# At1g19480 (DNA glycosylase superfamily protein), Arabidopsis thaliana [AT1G19480]

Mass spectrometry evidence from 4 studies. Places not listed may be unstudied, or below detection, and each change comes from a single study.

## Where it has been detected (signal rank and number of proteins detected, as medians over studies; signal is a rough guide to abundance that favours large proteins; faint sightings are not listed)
root; #3800 of 7100 (2 studies, 3500 to 4100)

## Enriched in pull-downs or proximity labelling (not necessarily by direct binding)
GBPL3-TurboID-3HA pull-down vs wild-type control pull-down, in streptavidin pull-downs from biotin-treated 7-day-old Arabidopsis thaliana seedlings: quantified only in GBPL3 bait (n=2)
histone H2B-TurboID pull-down vs nuclear TurboID-YFP control, in biotin-labelled streptavidin pull-downs from transgenic Arabidopsis thaliana seedlings expressing nuclear TurboID-YFP: 3.5x (n=3)